# Arabidopsis thaliana TMK4 – Receptor-like kinase TMK4

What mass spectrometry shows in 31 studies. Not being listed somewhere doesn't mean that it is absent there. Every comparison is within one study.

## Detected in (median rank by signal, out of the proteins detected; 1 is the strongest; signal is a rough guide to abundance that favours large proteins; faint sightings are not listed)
cell suspension culture — rank 1500 of 4800 (1 study)
leaf epidermis (Arabidopsis thaliana with Fusarium graminearum) — rank 1400 of 3600 (1 study)
root — rank 2200 of 6600 (5 studies, 1900 to 3500)
cultured cells — rank 2200 of 5100 (2 studies, 2000 to 2500)
seedling — rank 2400 of 5000 (9 studies, middle half 2100 to 3100)
shoot — rank 2300 of 4400 (3 studies, 2300 to 3400)
whole plant — rank 3400 of 8500 (2 studies, 3200 to 3600)
leaf — rank 2900 of 4300 (1 study)

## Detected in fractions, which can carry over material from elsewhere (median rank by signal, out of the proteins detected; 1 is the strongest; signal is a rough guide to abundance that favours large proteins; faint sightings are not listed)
cultured cells, clathrin-coated vesicles — rank 240 of 3400 (1 study)
root, plasma membrane — rank 400 of 4800 (1 study)
hypocotyl, cytosol — rank 840 of 2900 (1 study)

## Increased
seeds of Arabidopsis thaliana accession Col-0; imbibed (48 h) vs after-ripened seeds, monosomal fraction: 2.8× (n=3)
seeds of Arabidopsis thaliana accession Col-0; imbibed (48 h) vs freshly harvested seeds, polysomal fraction: 3.2× (n=3)

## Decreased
seeds of Arabidopsis thaliana accession Cvi-0 vs seeds of Arabidopsis thaliana accession Col-0; Cvi-0 vs Col-0, imbibed seeds, monosomal fraction: 2.3× (n=3)
seeds of Arabidopsis thaliana accession Cvi-0 vs seeds of Arabidopsis thaliana accession Col-0; Cvi-0 vs Col-0, imbibed seeds, polysomal fraction: 2.1× (n=3)
whole seedlings of Arabidopsis thaliana Col-0 grown 3 days in the dark; 72 h white light vs 0 h (etiolated): 1.6× (n=3)
15-day-old Arabidopsis thaliana Col-0 seedlings grown on MS agar with 1% sucrose; cycloheximide (24 h) vs no cycloheximide (24 h), wild type: 1.6× (n=5)
Arabidopsis thaliana cell suspension cultures; light-grown vs dark-grown: 1.5× (n=4)
Arabidopsis thaliana plants; nitrogen starvation vs control with nitrogen, in atg5 knockout: 50× (n=4)
Arabidopsis thaliana plants; nitrogen starvation vs control with nitrogen, in atg7 knockout: 3.7× (n=4)

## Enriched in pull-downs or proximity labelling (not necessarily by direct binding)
anti-GFP pull-downs from leaves of adult Arabidopsis thaliana plants inoculated with Pseudomonas syringae pv. tomato DC3000 hrcC-; YFP-RH3 pull-down vs untransformed control, Pst DC3000 hrcC- inoculated: 4.7× (n=3)
streptavidin pull-downs from roots of Arabidopsis thaliana seedlings fed biotin; CASP1-TurboID vs cytosolic TurboID: 20× (n=3)
streptavidin pull-downs from biotin-treated rhm1-1 mutant seedlings expressing TurboID-YFP-LTI6b vs streptavidin pull-downs from biotin-treated rhm1-1 mutant seedlings without TurboID construct; TurboID-YFP-LTI6b pull-down vs untagged rhm1-1 background: 88× (n=3)
streptavidin pull-downs from 7-day-old Arabidopsis thaliana seedlings expressing TurboID-Venus-ROP6 vs streptavidin pull-downs from 7-day-old Arabidopsis thaliana seedlings expressing TurboID-YFP; TurboID-ROP6 pull-down vs TurboID-YFP alone, both IAA-treated: quantified only in ROP6 IAA (n=3)
miniTurbo proximity-labelling pull-downs from Arabidopsis thaliana seedlings; NRL5-miniTurbo pull-down vs promoter-only YFP-miniTurbo, both on control plates: 3× (n=6)
miniTurbo proximity-labelling pull-downs from Arabidopsis thaliana seedlings; NRL5-miniTurbo pull-down vs promoter-only YFP-miniTurbo, both under low water potential: 4.2× (n=4)
miniTurbo proximity-labelling pull-downs from Arabidopsis thaliana seedlings; NRL5 P335L-miniTurbo pull-down vs promoter-only YFP-miniTurbo, both on control plates: 2.9× (n=6)